Protein abundance in human iPSC-derived midbrain dopaminergic neurons (rows 1–416 of 8755)

Healthy human induced pluripotent stem cells were differentiated through a neural progenitor stage into midbrain-type dopaminergic neurons by chemical induction. The cultures were matured to day 18 and harvested on day 23. Whole-cell lysates were digested, and the peptides were split into fractions by high-pH reversed-phase separation before data-independent acquisition. Protein amounts were estimated with iBAQ, which divides summed peptide intensity by the number of observable peptides to give approximate molar levels.

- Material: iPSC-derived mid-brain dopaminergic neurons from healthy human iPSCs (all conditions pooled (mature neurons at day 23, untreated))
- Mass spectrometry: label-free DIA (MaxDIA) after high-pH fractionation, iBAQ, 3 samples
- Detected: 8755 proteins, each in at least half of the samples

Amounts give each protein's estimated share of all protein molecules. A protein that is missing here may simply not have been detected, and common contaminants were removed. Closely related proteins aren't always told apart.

1. H4C1 (Histone H4)	5.7%
2. H2BC21/H2BC11/H2BC3/… (Histone H2B type 2-E)	3.7%
3. TUBB3 (Tubulin beta-3 chain)	2.4%
4. TUBA1A (Tubulin alpha-1A chain)	2.3%
5. ACTG1 (Actin, cytoplasmic 2)	2.2%
6. RPS27A (Ubiquitin-ribosomal protein eS31 fusion protein)	1.9%
7. H2AX/H2AC1 (Histone H2AX)	1.9%
8. CRABP1 (Cellular retinoic acid-binding protein 1)	1.5%
9. TUBB (Tubulin beta chain)	1.4%
10. H1-2 (Histone H1.2)	1.3%
11. H2BC4/H2BC14/H2BC15/… (Histone H2B type 1-C/E/F/G/I)	0.8%
12. TUBB2A (Tubulin beta-2A chain)	0.71%
13. STMN1 (Stathmin)	0.63%
14. YWHAE (14-3-3 protein epsilon)	0.61%
15. CFL1 (Cofilin-1)	0.61%
16. UCHL1 (Ubiquitin carboxyl-terminal hydrolase isozyme L1)	0.54%
17. MIF (Macrophage migration inhibitory factor)	0.54%
18. PPIA (Peptidyl-prolyl cis-trans isomerase A)	0.53%
19. GAPDH (Glyceraldehyde-3-phosphate dehydrogenase)	0.51%
20. H2AC14/H2AC12/H2AJ/… (Histone H2A type 1-J)	0.47%
21. PRDX2 (Peroxiredoxin-2)	0.45%
22. CALM3/CALM2/CALM1 (Calmodulin-3)	0.4%
23. EEF1A1/EEF1A1P5 (Elongation factor 1-alpha 1)	0.37%
24. HSPA8 (Heat shock cognate 71 kDa protein)	0.36%
25. CKB (Creatine kinase B-type)	0.33%
26. PRDX1 (Peroxiredoxin-1)	0.33%
27. LDHB (L-lactate dehydrogenase B chain)	0.32%
28. YWHAZ (14-3-3 protein zeta/delta)	0.28%
29. DPYSL2 (Dihydropyrimidinase-related protein 2)	0.27%
30. VIM (Vimentin)	0.27%
31. INA (Alpha-internexin)	0.26%
32. PTMS (Parathymosin)	0.25%
33. H1-0 (Histone H1.0)	0.24%
34. GSTP1 (Glutathione S-transferase P)	0.24%
35. ATP5F1B (ATP synthase F(1) complex subunit beta, mitochondrial)	0.22%
36. H3-3A (Histone H3.3)	0.22%
37. HNRNPC (Heterogeneous nuclear ribonucleoproteins C1/C2)	0.21%
38. ENO1 (Alpha-enolase)	0.21%
39. RPS25 (Small ribosomal subunit protein eS25)	0.2%
40. DPYSL3 (Dihydropyrimidinase-related protein 3)	0.2%
41. GDI2 (Rab GDP dissociation inhibitor beta)	0.2%
42. CRMP1 (Dihydropyrimidinase-related protein 1)	0.19%
43. PEBP1 (Phosphatidylethanolamine-binding protein 1)	0.19%
44. HSP90AA1 (Heat shock protein HSP 90-alpha)	0.19%
45. HNRNPD (Heterogeneous nuclear ribonucleoprotein D0)	0.18%
46. TPI1 (Triosephosphate isomerase)	0.18%
47. PGRMC1 (Membrane-associated progesterone receptor component 1)	0.18%
48. TRAPPC3 (Trafficking protein particle complex subunit 3)	0.18%
49. RAN (GTP-binding nuclear protein Ran)	0.18%
50. NEFM (Neurofilament medium polypeptide)	0.17%
51. HNRNPA2B1 (Heterogeneous nuclear ribonucleoproteins A2/B1)	0.17%
52. HNRNPK (Heterogeneous nuclear ribonucleoprotein K)	0.17%
53. H1-5 (Histone H1.5)	0.17%
54. ATP5ME (ATP synthase F(0) complex subunit e, mitochondrial)	0.16%
55. PFN1 (Profilin-1)	0.16%
56. MDH2 (Malate dehydrogenase, mitochondrial)	0.16%
57. SUMO2 (Small ubiquitin-related modifier 2)	0.16%
58. ATG13 (Autophagy-related protein 13)	0.16%
59. GPD1 (Glycerol-3-phosphate dehydrogenase [NAD(+)], cytoplasmic)	0.15%
60. YWHAG (14-3-3 protein gamma)	0.15%
61. NOC2L (Nucleolar complex protein 2 homolog)	0.14%
62. PGK1 (Phosphoglycerate kinase 1)	0.14%
63. HSPD1 (60 kDa heat shock protein, mitochondrial)	0.14%
64. RPL18 (Large ribosomal subunit protein eL18)	0.14%
65. ATP5F1A (ATP synthase F(1) complex subunit alpha, mitochondrial)	0.14%
66. PPIB (Peptidyl-prolyl cis-trans isomerase B)	0.14%
67. TXN (Thioredoxin)	0.14%
68. TXNDC12 (Thioredoxin domain-containing protein 12)	0.14%
69. PTPRN2 (Receptor-type tyrosine-protein phosphatase N2)	0.13%
70. MAP1B (Microtubule-associated protein 1B)	0.13%
71. UBLCP1 (Ubiquitin-like domain-containing CTD phosphatase 1)	0.13%
72. MDH1 (Malate dehydrogenase, cytoplasmic)	0.13%
73. RPS2 (Small ribosomal subunit protein uS5)	0.12%
74. DCX (Neuronal migration protein doublecortin)	0.12%
75. SRSF2 (Serine/arginine-rich splicing factor 2)	0.12%
76. RPL23A (Large ribosomal subunit protein uL23)	0.12%
77. TIMM9 (Mitochondrial import inner membrane translocase subunit Tim9)	0.12%
78. PKM (Pyruvate kinase PKM)	0.12%
79. RBP1 (Retinol-binding protein 1)	0.12%
80. YWHAQ (14-3-3 protein theta)	0.12%
81. HSPE1 (10 kDa heat shock protein, mitochondrial)	0.11%
82. VDAC2 (Non-selective voltage-gated ion channel VDAC2)	0.11%
83. HSPA5 (Endoplasmic reticulum chaperone BiP)	0.11%
84. RPL22 (Large ribosomal subunit protein eL22)	0.11%
85. CYCS (Cytochrome c)	0.11%
86. HNRNPA1/HNRNPA1L3 (Heterogeneous nuclear ribonucleoprotein A1)	0.11%
87. RPS16 (Small ribosomal subunit protein uS9)	0.11%
88. RPL38 (Large ribosomal subunit protein eL38)	0.11%
89. HSP90AB1 (Heat shock protein HSP 90-beta)	0.11%
90. RPL7A (Large ribosomal subunit protein eL8)	0.11%
91. PDIA3 (Protein disulfide-isomerase A3)	0.11%
92. SKIC8 (Superkiller complex protein 8)	0.11%
93. RPS18 (Small ribosomal subunit protein uS13)	0.11%
94. MAPRE1 (Microtubule-associated protein RP/EB family member 1)	0.11%
95. ARPC4 (Actin-related protein 2/3 complex subunit 4)	0.11%
96. RPS9 (Small ribosomal subunit protein uS4)	0.11%
97. RPS14 (Small ribosomal subunit protein uS11)	0.11%
98. FABP7 (Fatty acid-binding protein, brain)	0.11%
99. NME2 (Nucleoside diphosphate kinase B)	0.1%
100. MARCKSL1 (MARCKS-related protein)	0.1%
101. HMGB3 (High mobility group protein B3)	0.1%
102. GDI1 (Rab GDP dissociation inhibitor alpha)	0.1%
103. BASP1 (Brain acid soluble protein 1)	0.1%
104. RPLP2 (Large ribosomal subunit protein P2)	0.1%
105. PGD (6-phosphogluconate dehydrogenase, decarboxylating)	0.1%
106. SRSF3 (Serine/arginine-rich splicing factor 3)	0.1%
107. IDH1 (Isocitrate dehydrogenase [NADP] cytoplasmic)	0.1%
108. ATP5MG (ATP synthase F(0) complex subunit g, mitochondrial)	0.1%
109. GNAI2 (Guanine nucleotide-binding protein G(i) subunit alpha-2)	0.1%
110. SNCG (Gamma-synuclein)	0.099%
111. COTL1 (Coactosin-like protein)	0.099%
112. SLC25A5 (ADP/ATP translocase 2)	0.098%
113. RPS8 (Small ribosomal subunit protein eS8)	0.096%
114. METTL26 (Methyltransferase-like 26)	0.095%
115. RPL27A (Large ribosomal subunit protein uL15)	0.095%
116. RAB7A (Ras-related protein Rab-7a)	0.094%
117. TKT (Transketolase)	0.094%
118. NEFL (Neurofilament light polypeptide)	0.093%
119. KDM1A (Lysine-specific histone demethylase 1A)	0.093%
120. GNB2 (Guanine nucleotide-binding protein G(I)/G(S)/G(T) subunit beta-2)	0.093%
121. NCAM1 (Neural cell adhesion molecule 1)	0.093%
122. SRSF1 (Serine/arginine-rich splicing factor 1)	0.093%
123. HSPA1B/HSPA1A (Heat shock 70 kDa protein 1B)	0.092%
124. KHDRBS1 (KH domain-containing, RNA-binding, signal transduction-associated protein 1)	0.091%
125. HSP90B1 (Endoplasmin)	0.091%
126. CCT8 (T-complex protein 1 subunit theta)	0.09%
127. TBCA (Tubulin-specific chaperone A)	0.09%
128. PAFAH1B3 (Platelet-activating factor acetylhydrolase IB subunit alpha1)	0.09%
129. MBNL1 (Muscleblind-like protein 1)	0.088%
130. DPYSL5 (Dihydropyrimidinase-related protein 5)	0.087%
131. RPL24 (Large ribosomal subunit protein eL24)	0.087%
132. RPSA/RPSA2 (Small ribosomal subunit protein uS2)	0.087%
133. TAGLN3 (Transgelin-3)	0.087%
134. ARF1/ARF3 (ADP-ribosylation factor 1)	0.086%
135. RPS3A (Small ribosomal subunit protein eS1)	0.086%
136. FSCN1 (Fascin)	0.086%
137. RPS3 (Small ribosomal subunit protein uS3)	0.086%
138. SNRPD3 (Small nuclear ribonucleoprotein Sm D3)	0.085%
139. UBE2N/UBE2NL (Ubiquitin-conjugating enzyme E2 N)	0.084%
140. DSTN (Destrin)	0.083%
141. MACROH2A1 (Core histone macro-H2A.1)	0.083%
142. PRDX5 (Peroxiredoxin-5, mitochondrial)	0.082%
143. NONO (Non-POU domain-containing octamer-binding protein)	0.082%
144. SOD1 (Superoxide dismutase [Cu-Zn])	0.081%
145. RPL7 (Large ribosomal subunit protein uL30)	0.081%
146. RPL13 (Large ribosomal subunit protein eL13)	0.081%
147. HDGFL3 (Hepatoma-derived growth factor-related protein 3)	0.08%
148. ATP5PD (ATP synthase peripheral stalk subunit d, mitochondrial)	0.08%
149. RPL23 (Large ribosomal subunit protein uL14)	0.08%
150. RPS19 (Small ribosomal subunit protein eS19)	0.079%
151. RPL26 (Large ribosomal subunit protein uL24)	0.079%
152. DDX5 (Probable ATP-dependent RNA helicase DDX5)	0.079%
153. RPL13A (Large ribosomal subunit protein uL13)	0.079%
154. ATP1A3 (Sodium/potassium-transporting ATPase subunit alpha-3)	0.078%
155. ELAVL4 (ELAV-like protein 4)	0.077%
156. HMGB1/HMGB1P1 (High mobility group protein B1)	0.077%
157. RPL6 (Large ribosomal subunit protein eL6)	0.077%
158. PCBP1 (Poly(rC)-binding protein 1)	0.076%
159. RPL27 (Large ribosomal subunit protein eL27)	0.076%
160. HNRNPL (Heterogeneous nuclear ribonucleoprotein L)	0.075%
161. SRP14 (Signal recognition particle 14 kDa protein)	0.075%
162. CCT3 (T-complex protein 1 subunit gamma)	0.075%
163. UBA1 (Ubiquitin-like modifier-activating enzyme 1)	0.075%
164. DBI (Acyl-CoA-binding protein)	0.074%
165. RPL4 (Large ribosomal subunit protein uL4)	0.074%
166. MAPT (Microtubule-associated protein tau)	0.073%
167. METTL3 (N(6)-adenosine-methyltransferase catalytic subunit METTL3)	0.073%
168. CCT6A (T-complex protein 1 subunit zeta)	0.073%
169. LMNB1 (Lamin-B1)	0.072%
170. HNRNPM (Heterogeneous nuclear ribonucleoprotein M)	0.072%
171. SRP9 (Signal recognition particle 9 kDa protein)	0.071%
172. EEF2 (Elongation factor 2)	0.071%
173. EIF4A1 (Eukaryotic initiation factor 4A-I)	0.071%
174. HNRNPU (Heterogeneous nuclear ribonucleoprotein U)	0.071%
175. RAB2A (Ras-related protein Rab-2A)	0.07%
176. PTDSS2 (Phosphatidylserine synthase 2)	0.07%
177. PLGRKT (Plasminogen receptor (KT))	0.069%
178. VAT1 (Synaptic vesicle membrane protein VAT-1 homolog)	0.069%
179. IST1 (IST1 homolog)	0.069%
180. RPS15A (Small ribosomal subunit protein uS8)	0.069%
181. RAB11B/RAB11A (Ras-related protein Rab-11B)	0.069%
182. SLC25A3 (Solute carrier family 25 member 3)	0.069%
183. ATP8A1 (Phospholipid-transporting ATPase IA)	0.069%
184. EEF1G (Elongation factor 1-gamma)	0.068%
185. TCP1 (T-complex protein 1 subunit alpha)	0.068%
186. RPS23 (Small ribosomal subunit protein uS12)	0.068%
187. ANP32A (Acidic leucine-rich nuclear phosphoprotein 32 family member A)	0.067%
188. ST13/ST13P4/ST13P5 (Hsc70-interacting protein)	0.067%
189. RPS11 (Small ribosomal subunit protein uS17)	0.067%
190. HSPH1 (Heat shock protein 105 kDa)	0.067%
191. RPL12 (Large ribosomal subunit protein uL11)	0.066%
192. CRIP2 (Cysteine-rich protein 2)	0.066%
193. UQCRC2 (Cytochrome b-c1 complex subunit 2, mitochondrial)	0.066%
194. MACROH2A2 (Core histone macro-H2A.2)	0.066%
195. ATP5PO (ATP synthase peripheral stalk subunit OSCP, mitochondrial)	0.066%
196. RAC1 (Ras-related C3 botulinum toxin substrate 1)	0.066%
197. VDAC1 (Non-selective voltage-gated ion channel VDAC1)	0.066%
198. PSAP (Prosaposin)	0.066%
199. ACOT7 (Cytosolic acyl coenzyme A thioester hydrolase)	0.065%
200. RAB6A (Ras-related protein Rab-6A)	0.065%
201. DPYSL4 (Dihydropyrimidinase-related protein 4)	0.065%
202. RPS7 (Small ribosomal subunit protein eS7)	0.064%
203. ADH5 (Alcohol dehydrogenase class-3)	0.064%
204. MARCKS (Myristoylated alanine-rich C-kinase substrate)	0.063%
205. AKR1B1 (Aldo-keto reductase family 1 member B1)	0.063%
206. ATP5F1C (ATP synthase F(1) complex subunit gamma, mitochondrial)	0.063%
207. EPHA5 (Ephrin type-A receptor 5)	0.063%
208. COX5B (Cytochrome c oxidase subunit 5B, mitochondrial)	0.063%
209. RPL30 (Large ribosomal subunit protein eL30)	0.063%
210. PCBP2 (Poly(rC)-binding protein 2)	0.063%
211. IDH2 (Isocitrate dehydrogenase [NADP], mitochondrial)	0.062%
212. CS (Citrate synthase, mitochondrial)	0.062%
213. HNRNPH1 (Heterogeneous nuclear ribonucleoprotein H)	0.062%
214. NCL (Nucleolin)	0.062%
215. HP1BP3 (Heterochromatin protein 1-binding protein 3)	0.062%
216. ENO2 (Gamma-enolase)	0.061%
217. RPL11 (Large ribosomal subunit protein uL5)	0.061%
218. ILF3 (Interleukin enhancer-binding factor 3)	0.061%
219. IGF2BP1 (Insulin-like growth factor 2 mRNA-binding protein 1)	0.061%
220. AK1 (Adenylate kinase isoenzyme 1)	0.06%
221. CHMP2A (Charged multivesicular body protein 2a)	0.06%
222. NUTF2 (Nuclear transport factor 2)	0.06%
223. DDX39B (Spliceosome RNA helicase DDX39B)	0.06%
224. SFPQ (Splicing factor, proline- and glutamine-rich)	0.059%
225. PGAM1 (Phosphoglycerate mutase 1)	0.059%
226. CTSD (Cathepsin D)	0.059%
227. PRDX6 (Peroxiredoxin-6)	0.059%
228. HNRNPDL (Heterogeneous nuclear ribonucleoprotein D-like)	0.058%
229. STIP1 (Stress-induced-phosphoprotein 1)	0.058%
230. ILF2 (Interleukin enhancer-binding factor 2)	0.057%
231. CIRBP (Cold-inducible RNA-binding protein)	0.057%
232. DYNLL1 (Dynein light chain 1, cytoplasmic)	0.057%
233. RPL36 (Large ribosomal subunit protein eL36)	0.057%
234. RPS28 (Small ribosomal subunit protein eS28)	0.057%
235. H1-10 (Histone H1.10)	0.056%
236. PSMA3 (Proteasome subunit alpha type-3)	0.056%
237. TALDO1 (Transaldolase)	0.056%
238. GOT2 (Aspartate aminotransferase, mitochondrial)	0.056%
239. RUFY3 (Protein RUFY3)	0.056%
240. RPL31 (Large ribosomal subunit protein eL31)	0.056%
241. SNRPD2 (Small nuclear ribonucleoprotein Sm D2)	0.055%
242. PRDX3 (Thioredoxin-dependent peroxide reductase, mitochondrial)	0.055%
243. GNAO1 (Guanine nucleotide-binding protein G(o) subunit alpha)	0.055%
244. PRKCSH (Glucosidase 2 subunit beta)	0.055%
245. RAD23B (UV excision repair protein RAD23 homolog B)	0.055%
246. KLC1 (Kinesin light chain 1)	0.054%
247. AHCY (Adenosylhomocysteinase)	0.054%
248. PARK7 (Parkinson disease protein 7)	0.054%
249. PSMA4 (Proteasome subunit alpha type-4)	0.054%
250. SSBP1 (Single-stranded DNA-binding protein, mitochondrial)	0.054%
251. DDAH2 (Putative hydrolase DDAH2)	0.054%
252. PPP2R1A (Serine/threonine-protein phosphatase 2A 65 kDa regulatory subunit A alpha isoform)	0.054%
253. PTGES3 (Prostaglandin E synthase 3)	0.053%
254. RPS26/RPS26P11 (Small ribosomal subunit protein eS26)	0.053%
255. FUBP1 (Far upstream element-binding protein 1)	0.053%
256. MOB4 (MOB-like protein phocein)	0.053%
257. EEF1B2 (Elongation factor 1-beta)	0.053%
258. TRIM28 (Transcription intermediary factor 1-beta)	0.052%
259. CALR (Calreticulin)	0.052%
260. ALDH7A1 (Alpha-aminoadipic semialdehyde dehydrogenase)	0.052%
261. MT-ATP6 (ATP synthase F(0) complex subunit a)	0.052%
262. RPL14 (Large ribosomal subunit protein eL14)	0.052%
263. P4HB (Protein disulfide-isomerase)	0.051%
264. RBMX (RNA-binding motif protein, X chromosome)	0.051%
265. TUBB4B (Tubulin beta-4B chain)	0.051%
266. CALU (Calumenin)	0.051%
267. PLD3 (5'-3' exonuclease PLD3)	0.051%
268. PHB1 (Prohibitin 1)	0.05%
269. VDAC3 (Non-selective voltage-gated ion channel VDAC3)	0.05%
270. CBX5 (Chromobox protein homolog 5)	0.05%
271. RACK1 (Small ribosomal subunit protein RACK1)	0.05%
272. NIPSNAP1 (Protein NipSnap homolog 1)	0.05%
273. ARPC5 (Actin-related protein 2/3 complex subunit 5)	0.05%
274. CAPZB (F-actin-capping protein subunit beta)	0.05%
275. VAPB (Vesicle-associated membrane protein-associated protein B/C)	0.05%
276. GLO1 (Lactoylglutathione lyase)	0.049%
277. RPS12 (Small ribosomal subunit protein eS12)	0.049%
278. QPRT (Nicotinate-nucleotide pyrophosphorylase [carboxylating])	0.049%
279. XRCC5 (X-ray repair cross-complementing protein 5)	0.049%
280. ELAVL1 (ELAV-like protein 1)	0.049%
281. ERP29 (Endoplasmic reticulum resident protein 29)	0.049%
282. HNRNPR (Heterogeneous nuclear ribonucleoprotein R)	0.049%
283. PSMA6 (Proteasome subunit alpha type-6)	0.049%
284. TUFM (Elongation factor Tu, mitochondrial)	0.049%
285. STXBP1 (Syntaxin-binding protein 1)	0.049%
286. ACTR2 (Actin-related protein 2)	0.049%
287. DCLK1 (Serine/threonine-protein kinase DCLK1)	0.049%
288. PTMA (Prothymosin alpha)	0.047%
289. ACP1 (Low molecular weight phosphotyrosine protein phosphatase)	0.047%
290. PABPC1 (Polyadenylate-binding protein 1)	0.047%
291. SUB1 (Activated RNA polymerase II transcriptional coactivator p15)	0.047%
292. RAB5C (Ras-related protein Rab-5C)	0.047%
293. SNCA (Alpha-synuclein)	0.047%
294. PAK2 (Serine/threonine-protein kinase PAK 2)	0.047%
295. ALDOA (Fructose-bisphosphate aldolase A)	0.046%
296. SPCS3 (Signal peptidase complex subunit 3)	0.046%
297. SOD2 (Superoxide dismutase [Mn], mitochondrial)	0.046%
298. RPS6 (Small ribosomal subunit protein eS6)	0.046%
299. GPM6A (Neuronal membrane glycoprotein M6-a)	0.046%
300. CCT2 (T-complex protein 1 subunit beta)	0.046%
301. RPL17 (Large ribosomal subunit protein uL22)	0.046%
302. SCO2 (Protein SCO2 homolog, mitochondrial)	0.046%
303. ATP1B1 (Sodium/potassium-transporting ATPase subunit beta-1)	0.046%
304. MAP2 (Microtubule-associated protein 2)	0.045%
305. CCT5 (T-complex protein 1 subunit epsilon)	0.045%
306. CRABP2 (Cellular retinoic acid-binding protein 2)	0.045%
307. SRSF7 (Serine/arginine-rich splicing factor 7)	0.045%
308. PHB2 (Prohibitin-2)	0.045%
309. ANP32B (Acidic leucine-rich nuclear phosphoprotein 32 family member B)	0.045%
310. TMEM177 (Transmembrane protein 177)	0.045%
311. SET (Protein SET)	0.045%
312. FKBP1A (Peptidyl-prolyl cis-trans isomerase FKBP1A)	0.045%
313. DYNC1H1 (Cytoplasmic dynein 1 heavy chain 1)	0.045%
314. UBE2I (SUMO-conjugating enzyme UBC9)	0.044%
315. EIF5A/EIF5AL1 (Eukaryotic translation initiation factor 5A-1)	0.044%
316. PSMA7 (Proteasome subunit alpha type-7)	0.044%
317. ALDH2 (Aldehyde dehydrogenase, mitochondrial)	0.044%
318. FAU (Ubiquitin-like FUBI-ribosomal protein eS30 fusion protein)	0.044%
319. NPEPPS (Puromycin-sensitive aminopeptidase)	0.043%
320. LASP1 (LIM and SH3 domain protein 1)	0.043%
321. RPLP0/RPLP0P6 (Large ribosomal subunit protein uL10)	0.043%
322. PCMT1 (Protein-L-isoaspartate(D-aspartate) O-methyltransferase)	0.043%
323. NCK1 (SH2/SH3 adapter protein NCK1)	0.043%
324. TUBB4A (Tubulin beta-4A chain)	0.043%
325. PAFAH1B1 (Platelet-activating factor acetylhydrolase IB subunit beta)	0.043%
326. SCRN1 (Secernin-1)	0.043%
327. COX6C (Cytochrome c oxidase subunit 6C)	0.042%
328. RHOA (Transforming protein RhoA)	0.042%
329. XRCC6 (X-ray repair cross-complementing protein 6)	0.042%
330. ACTR1A (Alpha-centractin)	0.042%
331. HNRNPH3 (Heterogeneous nuclear ribonucleoprotein H3)	0.042%
332. REEP1 (Receptor expression-enhancing protein 1)	0.042%
333. UFM1 (Ubiquitin-fold modifier 1)	0.042%
334. ETFB (Electron transfer flavoprotein subunit beta)	0.042%
335. HSPA9 (Stress-70 protein, mitochondrial)	0.041%
336. STMN2 (Stathmin-2)	0.041%
337. RPS27 (Small ribosomal subunit protein eS27)	0.041%
338. CAND1 (Cullin-associated NEDD8-dissociated protein 1)	0.041%
339. PDIA6 (Protein disulfide-isomerase A6)	0.041%
340. PSMB6 (Proteasome subunit beta type-6)	0.041%
341. RUVBL2 (RuvB-like 2)	0.041%
342. ACOT13 (Acyl-coenzyme A thioesterase 13)	0.041%
343. MATR3 (Matrin-3)	0.041%
344. NAT14 (Probable N-acetyltransferase 14)	0.041%
345. RAB3C (Ras-related protein Rab-3C)	0.041%
346. PFN2 (Profilin-2)	0.041%
347. PFDN2 (Prefoldin subunit 2)	0.041%
348. RAB1A (Ras-related protein Rab-1A)	0.04%
349. DCTN2 (Dynactin subunit 2)	0.04%
350. RPS21 (Small ribosomal subunit protein eS21)	0.04%
351. NPM1 (Nucleophosmin)	0.04%
352. LSM3 (U6 snRNA-associated Sm-like protein LSm3)	0.04%
353. PGLS (6-phosphogluconolactonase)	0.04%
354. FABP5 (Fatty acid-binding protein 5)	0.04%
355. ANXA5 (Annexin A5)	0.04%
356. ATP5F1D (ATP synthase F(1) complex subunit delta, mitochondrial)	0.04%
357. DHX9 (ATP-dependent RNA helicase A)	0.039%
358. USP14 (Ubiquitin carboxyl-terminal hydrolase 14)	0.039%
359. RPL5 (Large ribosomal subunit protein uL18)	0.039%
360. CLIC1 (Chloride intracellular channel protein 1)	0.039%
361. PAFAH1B2 (Platelet-activating factor acetylhydrolase IB subunit alpha2)	0.039%
362. PPP1CA (Serine/threonine-protein phosphatase PP1-alpha catalytic subunit)	0.039%
363. NTM (Neurotrimin)	0.039%
364. SEPTIN3 (Neuronal-specific septin-3)	0.039%
365. UBE2V1 (Ubiquitin-conjugating enzyme E2 variant 1)	0.039%
366. GOT1 (Aspartate aminotransferase, cytoplasmic)	0.038%
367. KIF5C (Kinesin heavy chain isoform 5C)	0.038%
368. ELOB (Elongin-B)	0.038%
369. RPL15 (Large ribosomal subunit protein eL15)	0.038%
370. KIF5A (Kinesin heavy chain isoform 5A)	0.038%
371. APEX1 (DNA repair nuclease/redox regulator APEX1)	0.038%
372. HNRNPAB (Heterogeneous nuclear ribonucleoprotein A/B)	0.038%
373. GPI (Glucose-6-phosphate isomerase)	0.038%
374. ARHGDIA (Rho GDP-dissociation inhibitor 1)	0.038%
375. PGM2L1 (Glucose 1,6-bisphosphate synthase)	0.038%
376. YWHAB (14-3-3 protein beta/alpha)	0.038%
377. BANF1 (Barrier-to-autointegration factor)	0.038%
378. SYT1 (Synaptotagmin-1)	0.038%
379. PA2G4 (Proliferation-associated protein 2G4)	0.038%
380. RPL34 (Large ribosomal subunit protein eL34)	0.038%
381. MAPK8IP1 (C-Jun-amino-terminal kinase-interacting protein 1)	0.038%
382. ATP9A (Probable phospholipid-transporting ATPase IIA)	0.038%
383. RAB35 (Ras-related protein Rab-35)	0.037%
384. HDGF (Hepatoma-derived growth factor)	0.037%
385. RALY (RNA-binding protein Raly)	0.037%
386. TRAPPC10 (Trafficking protein particle complex subunit 10)	0.037%
387. KHSRP (Far upstream element-binding protein 2)	0.037%
388. CXADR (Coxsackievirus and adenovirus receptor)	0.037%
389. UBE2V2 (Ubiquitin-conjugating enzyme E2 variant 2)	0.037%
390. TBCB (Tubulin-folding cofactor B)	0.037%
391. PPP2CA (Serine/threonine-protein phosphatase 2A catalytic subunit alpha isoform)	0.036%
392. ATP5MK (ATP synthase F(0) complex subunit k, mitochondrial)	0.036%
393. CACYBP (Calcyclin-binding protein)	0.036%
394. UBE2D2/UBE2D3 (Ubiquitin-conjugating enzyme E2 D2)	0.036%
395. SS18L1 (Calcium-responsive transactivator)	0.036%
396. MAPRE2 (Microtubule-associated protein RP/EB family member 2)	0.036%
397. RAB18 (Ras-related protein Rab-18)	0.036%
398. UBE2M (NEDD8-conjugating enzyme Ubc12)	0.036%
399. CSTB (Cystatin-B)	0.036%
400. AP2B1 (AP-2 complex subunit beta)	0.036%
401. CANX (Calnexin)	0.036%
402. CLTA (Clathrin light chain A)	0.036%
403. ATP6V1A (V-type proton ATPase catalytic subunit A)	0.035%
404. RPS4X (Small ribosomal subunit protein eS4, X isoform)	0.035%
405. ATP6V1B2 (V-type proton ATPase subunit B, brain isoform)	0.035%
406. CAP1 (Adenylyl cyclase-associated protein 1)	0.035%
407. ACAT2 (Acetyl-CoA acetyltransferase, cytosolic)	0.035%
408. SNRPA1 (U2 small nuclear ribonucleoprotein A')	0.035%
409. CAPZA2 (F-actin-capping protein subunit alpha-2)	0.035%
410. LYRM7 (Complex III assembly factor LYRM7)	0.035%
411. HMGCS1 (Hydroxymethylglutaryl-CoA synthase, cytoplasmic)	0.035%
412. PSMC2 (26S proteasome regulatory subunit 7)	0.035%
413. HK1 (Hexokinase-1)	0.035%
414. RPL8 (Large ribosomal subunit protein uL2)	0.035%
415. CBX1 (Chromobox protein homolog 1)	0.035%
416. SLC25A11 (Mitochondrial 2-oxoglutarate/malate carrier protein)	0.035%

Histones, tubulins and actin lead the list, together with the neuron-specific beta-III tubulin TUBB3 and neuronal proteins such as UCHL1, stathmin, alpha-internexin, neurofilament medium and the collapsin response mediator proteins DPYSL2, DPYSL3 and CRMP1. Cellular retinoic acid-binding protein 1 also ranks high. These cultures are not pure dopaminergic neurons, and the vimentin present may come partly from progenitors or other non-neuronal cells.